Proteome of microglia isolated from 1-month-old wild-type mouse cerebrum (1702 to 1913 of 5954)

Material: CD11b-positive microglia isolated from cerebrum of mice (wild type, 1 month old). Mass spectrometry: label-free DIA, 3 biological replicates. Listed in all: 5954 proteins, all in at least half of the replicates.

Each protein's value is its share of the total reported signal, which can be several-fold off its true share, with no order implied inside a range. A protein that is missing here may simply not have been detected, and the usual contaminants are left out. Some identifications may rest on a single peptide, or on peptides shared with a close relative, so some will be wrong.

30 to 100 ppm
- Abcb1a – ATP-dependent translocase ABCB1 [P21447]
- Abcc3 – ATP-binding cassette sub-family C member 3 [B2RX12]
- Abhd15 – Protein ABHD15 [Q5F2F2]
- Acsf2 – Medium-chain acyl-CoA ligase ACSF2, mitochondrial [Q8VCW8]
- Acsl1 – Long-chain-fatty-acid--CoA ligase 1 [P41216]
- Acta1 – Actin, alpha skeletal muscle [P68134]
- Adar – Double-stranded RNA-specific adenosine deaminase [Q99MU3]
- Adk – Adenosine kinase [P55264]
- Agps – Alkyldihydroxyacetonephosphate synthase, peroxisomal [Q8C0I1]
- Alg5 – Dolichyl-phosphate beta-glucosyltransferase [Q9DB25]
- Ankrd13a – Ankyrin repeat domain-containing protein 13A [Q80UP5]
- Anxa2 – Annexin A2 [P07356]
- Apoo – MICOS complex subunit Mic26 [Q9DCZ4]
- Arhgap5 – Rho GTPase-activating protein 5 [P97393]
- Arih1 – E3 ubiquitin-protein ligase ARIH1 [Q9Z1K5]
- Atp6ap1 – V-type proton ATPase subunit S1 [Q9R1Q9]
- Atxn10 – Ataxin-10 [P28658]
- Atxn2l – Ataxin-2-like protein [Q7TQH0]
- Babam1 – BRISC and BRCA1-A complex member 1 [Q3UI43]
- Bmp2k – BMP-2-inducible protein kinase [Q91Z96]
- Ca2 – Carbonic anhydrase 2 [P00920]
- Casp6 – Caspase-6 [O08738]
- Cavin1 – Caveolae-associated protein 1 [O54724]
- Cep170 – Centrosomal protein of 170 kDa [Q6A065]
- Champ1 – Chromosome alignment-maintaining phosphoprotein 1 [Q8K327]
- Chd4 – Chromodomain-helicase-DNA-binding protein 4 [Q6PDQ2]
- Chmp1a – Charged multivesicular body protein 1a [Q921W0]
- Chordc1 – Cysteine and histidine-rich domain-containing protein 1 [Q9D1P4]
- Cisd1 – CDGSH iron-sulfur domain-containing protein 1 [Q91WS0]
- Clasp1 – CLIP-associating protein 1 [Q80TV8]
- Clip2 – CAP-Gly domain-containing linker protein 2 [Q9Z0H8]
- Cnot1 – CCR4-NOT transcription complex subunit 1 [Q6ZQ08]
- Cope – Coatomer subunit epsilon [O89079]
- Crat – Carnitine O-acetyltransferase [P47934]
- Csnk2a1 – Casein kinase II subunit alpha [Q60737]
- Ctbp2 – C-terminal-binding protein 2 [P56546]
- Cttnbp2nl – CTTNBP2 N-terminal-like protein [Q99LJ0]
- Cul3 – Cullin-3 [Q9JLV5]
- Cul5 – Cullin-5 [Q9D5V5]
- Czib – CXXC motif containing zinc binding protein [Q8BHG2]
- Dazap1 – DAZ-associated protein 1 [Q9JII5]
- Dffa – DNA fragmentation factor subunit alpha [O54786]
- Dguok – Deoxyguanosine kinase, mitochondrial [Q9QX60]
- Dhrs7 – Dehydrogenase/reductase SDR family member 7 [Q9CXR1]
- Dhrs7b – Dehydrogenase/reductase SDR family member 7B [Q99J47]
- Dnaja1 – DnaJ homolog subfamily A member 1 [P63037]
- Dnajc7 – DnaJ homolog subfamily C member 7 [Q9QYI3]
- Dnm1l – Dynamin-1-like protein [Q8K1M6]
- Dock11 – Dedicator of cytokinesis protein 11 [A2AF47]
- Ecpas – Proteasome adapter and scaffold protein ECM29 [Q6PDI5]
- Edc4 – Enhancer of mRNA-decapping protein 4 [Q3UJB9]
- Eif2a – Eukaryotic translation initiation factor 2A [Q8BJW6]
- Eif3k – Eukaryotic translation initiation factor 3 subunit K [Q9DBZ5]
- Eif3m – Eukaryotic translation initiation factor 3 subunit M [Q99JX4]
- Emd – Emerin [O08579]
- Eps15l1 – Epidermal growth factor receptor substrate 15-like 1 [Q60902]
- Erbin – Erbin [Q80TH2]
- Erp44 – Endoplasmic reticulum resident protein 44 [Q9D1Q6]
- Exoc7 – Exocyst complex component 7 [O35250]
- Fam114a2 – Protein FAM114A2 [Q8VE88]
- Fhit – Bis(5'-adenosyl)-triphosphatase [O89106]
- Gaa – Lysosomal alpha-glucosidase [P70699]
- Gapvd1 – GTPase-activating protein and VPS9 domain-containing protein 1 [Q6PAR5]
- Gba1 – Lysosomal acid glucosylceramidase [P17439]
- Gclc – Glutamate--cysteine ligase catalytic subunit [P97494]
- Gfus – GDP-L-fucose synthase [P23591]
- Glyr1 – Cytokine-like nuclear factor N-PAC [Q922P9]
- Gmip – GEM-interacting protein [Q6PGG2]
- Gmps – GMP synthase [glutamine-hydrolyzing] [Q3THK7]
- Gpm6b – Neuronal membrane glycoprotein M6-b [P35803]
- Grcc10 – Protein C10 [O35127]
- Grpel1 – GrpE protein homolog 1, mitochondrial [Q99LP6]
- Gtf2i – General transcription factor II-I [Q9ESZ8]
- Gtpbp1 – GTP-binding protein 1 [O08582]
- Heatr5a – HEAT repeat-containing protein 5A [Q5PRF0]
- Hgs – Hepatocyte growth factor-regulated tyrosine kinase substrate [Q99LI8]
- Hnmt – Histamine N-methyltransferase [Q91VF2]
- Hpca – Neuron-specific calcium-binding protein hippocalcin [P84075]
- Hsd17b8 – (3R)-3-hydroxyacyl-CoA dehydrogenase [P50171]
- Hsdl1 – Inactive hydroxysteroid dehydrogenase-like protein 1 [Q8BTX9]
- Hsph1 – Heat shock protein 105 kDa [Q61699]
- Htra2 – Serine protease HTRA2, mitochondrial [Q9JIY5]
- Hvcn1 – Voltage-gated hydrogen channel 1 [Q3U2S8]
- Iah1 – Isoamyl acetate-hydrolyzing esterase 1 homolog [Q9DB29]
- Isg15 – Ubiquitin-like protein ISG15 [Q64339]
- Kpna6 – Importin subunit alpha-7 [O35345]
- Krtcap2 – Dolichyl-diphosphooligosaccharide--protein glycosyltransferase subunit KCP2 [Q5RL79]
- Lamtor3 – Ragulator complex protein LAMTOR3 [O88653]
- Letm1 – Mitochondrial proton/calcium exchanger protein [Q9Z2I0]
- Lrch4 – Leucine-rich repeat and calponin homology domain-containing protein 4 [Q921G6]
- Lrpap1 – Alpha-2-macroglobulin receptor-associated protein [P55302]
- Lrrc57 – Leucine-rich repeat-containing protein 57 [Q9D1G5]
- Ltn1 – E3 ubiquitin-protein ligase listerin [Q6A009]
- Mag – Myelin-associated glycoprotein [P20917]
- Magoh – Protein mago nashi homolog [P61327]
- Mknk1 – MAP kinase-interacting serine/threonine-protein kinase 1 [O08605]
- Msrb2 – Methionine-R-sulfoxide reductase B2, mitochondrial [Q78J03]
- Mta2 – Metastasis-associated protein MTA2 [Q9R190]
- Mtch1 – Mitochondrial carrier homolog 1 [Q791T5]
- Mtnd1 – NADH-ubiquinone oxidoreductase chain 1 [P03888]
- Mtnd4 – NADH-ubiquinone oxidoreductase chain 4 [P03911]
- Mtr – Methionine synthase [A6H5Y3]
- Mtx1 – Metaxin-1 [P47802]
- Myef2 – Myelin expression factor 2 [Q8C854]
- Naca – Nascent polypeptide-associated complex subunit alpha, muscle-specific form [P70670]
- Ndrg3 – Protein NDRG3 [Q9QYF9]
- Ndufa9 – NADH dehydrogenase [ubiquinone] 1 alpha subcomplex subunit 9, mitochondrial [Q9DC69]
- Necap2 – Adaptin ear-binding coat-associated protein 2 [Q9D1J1]
- Nedd4l – E3 ubiquitin-protein ligase NEDD4-like [Q8CFI0]
- Nfkb1 – Nuclear factor NF-kappa-B p105 subunit [P25799]
- Nop58 – Nucleolar protein 58 [Q6DFW4]
- Nploc4 – Nuclear protein localization protein 4 homolog [P60670]
- Nt5c2 – Cytosolic purine 5'-nucleotidase [Q3V1L4]
- Nudt16 – U8 snoRNA-decapping enzyme [Q6P3D0]
- Nudt16l1 – Tudor-interacting repair regulator protein [Q8VHN8]
- Osbpl11 – Oxysterol-binding protein-related protein 11 [Q8CI95]
- Pacc1 – Proton-activated chloride channel [Q9D771]
- Pacs2 – Phosphofurin acidic cluster sorting protein 2 [Q3V3Q7]
- Pag1 – Phosphoprotein associated with glycosphingolipid-enriched microdomains 1 [Q3U1F9]
- Parp1 – Poly [ADP-ribose] polymerase 1 [P11103]
- Pdcl3 – Phosducin-like protein 3 [Q8BVF2]
- Pds5a – Sister chromatid cohesion protein PDS5 homolog A [Q6A026]
- Pecr – Peroxisomal trans-2-enoyl-CoA reductase [Q99MZ7]
- Pfdn1 – Prefoldin subunit 1 [Q9CWM4]
- Pggt1b – Geranylgeranyl transferase type-1 subunit beta [Q8BUY9]
- Plcd1 – 1-phosphatidylinositol 4,5-bisphosphate phosphodiesterase delta-1 [Q8R3B1]
- Ppp6r3 – Serine/threonine-protein phosphatase 6 regulatory subunit 3 [Q922D4]
- Psip1 – PC4 and SFRS1-interacting protein [Q99JF8]
- Psmd9 – 26S proteasome non-ATPase regulatory subunit 9 [Q9CR00]
- Pspc1 – Paraspeckle component 1 [Q8R326]
- Ptgr1 – Prostaglandin reductase 1 [Q91YR9]
- Rab27a – Ras-related protein Rab-27A [Q9ERI2]
- Rab3a – Ras-related protein Rab-3A [P63011]
- Rabggta – Geranylgeranyl transferase type-2 subunit alpha [Q9JHK4]
- Rabl6 – Rab-like protein 6 [Q5U3K5]
- Rad21 – Double-strand-break repair protein rad21 homolog [Q61550]
- Rae1 – mRNA export factor [Q8C570]
- Ranbp3 – Ran-binding protein 3 [Q9CT10]
- Rasal3 – RAS protein activator like-3 [Q8C2K5]
- Rbm14 – RNA-binding protein 14 [Q8C2Q3]
- Rbm39 – RNA-binding protein 39 [Q8VH51]
- Rbm8a – RNA-binding protein 8A [Q9CWZ3]
- Rdh14 – Retinol dehydrogenase 14 [Q9ERI6]
- Rheb – GTP-binding protein Rheb [Q921J2]
- Rigi – Antiviral innate immune response receptor RIG-I [Q6Q899]
- Rims1 – Regulating synaptic membrane exocytosis protein 1 [Q99NE5]
- Ring1 – E3 ubiquitin-protein ligase RING1 [O35730]
- Rnf114 – E3 ubiquitin-protein ligase RNF114 [Q9ET26]
- Rpl29 – Large ribosomal subunit protein eL29 [P47915]
- Rpl37a – Large ribosomal subunit protein eL43 [P61514]
- Rps23 – Small ribosomal subunit protein uS12 [P62267]
- Rps6ka5 – Ribosomal protein S6 kinase alpha-5 [Q8C050]
- Rragc – Ras-related GTP-binding protein C [Q99K70]
- S100a8 – Protein S100-A8 [P27005]
- Safb – Scaffold attachment factor B1 [D3YXK2]
- Sec23b – Protein transport protein Sec23B [Q9D662]
- Sec61b – Protein transport protein Sec61 subunit beta [Q9CQS8]
- Selplg – P-selectin glycoprotein ligand 1 [Q62170]
- Septin9 – Septin-9 [Q80UG5]
- Sf3b6 – Splicing factor 3B subunit 6 [P59708]
- Sh3glb2 – Endophilin-B2 [Q8R3V5]
- Slc25a45 – Solute carrier family 25 member 45 [Q8CFJ7]
- Slc44a2 – Choline transporter-like protein 2 [Q8BY89]
- Slc4a2 – Anion exchange protein 2 [P13808]
- Slco2b1 – Solute carrier organic anion transporter family member 2B1 [Q8BXB6]
- Smc1a – Structural maintenance of chromosomes protein 1A [Q9CU62]
- Snapin – SNARE-associated protein Snapin [Q9Z266]
- Snrnp200 – U5 small nuclear ribonucleoprotein 200 kDa helicase [Q6P4T2]
- Snrpa1 – U2 small nuclear ribonucleoprotein A' [P57784]
- Spata13 – Spermatogenesis-associated protein 13 [Q5DU57]
- Spcs2 – Signal peptidase complex subunit 2 [Q9CYN2]
- Specc1l – Cytospin-A [Q2KN98]
- Srp14 – Signal recognition particle 14 kDa protein [P16254]
- Stat5b – Signal transducer and activator of transcription 5B [P42232]
- Stmn1 – Stathmin [P54227]
- Stx4 – Syntaxin-4 [P70452]
- Stx8 – Syntaxin-8 [O88983]
- Stxbp1 – Syntaxin-binding protein 1 [O08599]
- Stxbp2 – Syntaxin-binding protein 2 [Q64324]
- Surf4 – Surfeit locus protein 4 [Q64310]
- Syn2 – Synapsin-2 [Q64332]
- Tbc1d15 – TBC1 domain family member 15 [Q9CXF4]
- Tbc1d17 – TBC1 domain family member 17 [Q8BYH7]
- Tbc1d9b – TBC1 domain family member 9B [Q5SVR0]
- Tbca – Tubulin-specific chaperone A [P48428]
- Thrap3 – Thyroid hormone receptor-associated protein 3 [Q569Z6]
- Tiprl – TIP41-like protein [Q8BH58]
- Tlr3 – Toll-like receptor 3 [Q99MB1]
- Tmed10 – Transmembrane emp24 domain-containing protein 10 [Q9D1D4]
- Tomm22 – Mitochondrial import receptor subunit TOM22 homolog [Q9CPQ3]
- Tpm1 – Tropomyosin alpha-1 chain [P58771]
- Trappc1 – Trafficking protein particle complex subunit 1 [Q5NCF2]
- Trappc4 – Trafficking protein particle complex subunit 4 [Q9ES56]
- Tsc22d4 – TSC22 domain family protein 4 [Q9EQN3]
- Tspan14 – Tetraspanin-14 [Q8QZY6]
- Uba6 – Ubiquitin-like modifier-activating enzyme 6 [Q8C7R4]
- Ube2z – Ubiquitin-conjugating enzyme E2 Z [Q3UE37]
- Ubqln2 – Ubiquilin-2 [Q9QZM0]
- Ubr4 – E3 ubiquitin-protein ligase UBR4 [A2AN08]
- Ubxn1 – UBX domain-containing protein 1 [Q922Y1]
- Ufm1 – Ubiquitin-fold modifier 1 [P61961]
- Uqcrfs1 – Cytochrome b-c1 complex subunit Rieske, mitochondrial [Q9CR68]
- Usp7 – Ubiquitin carboxyl-terminal hydrolase 7 [Q6A4J8]
- Vamp8 – Vesicle-associated membrane protein 8 [O70404]
- Vat1 – Synaptic vesicle membrane protein VAT-1 homolog [Q62465]
- Vps45 – Vacuolar protein sorting-associated protein 45 [P97390]
- Washc2 – WASH complex subunit 2 [Q6PGL7]
- Washc3 – WASH complex subunit 3 [Q9CR27]
- Washc5 – WASH complex subunit 5 [Q8C2E7]
- Wdfy3 – WD repeat and FYVE domain-containing protein 3 [Q6VNB8]
- Wdr37 – WD repeat-containing protein 37 [Q8CBE3]
- Zmpste24 – CAAX prenyl protease 1 homolog [Q80W54]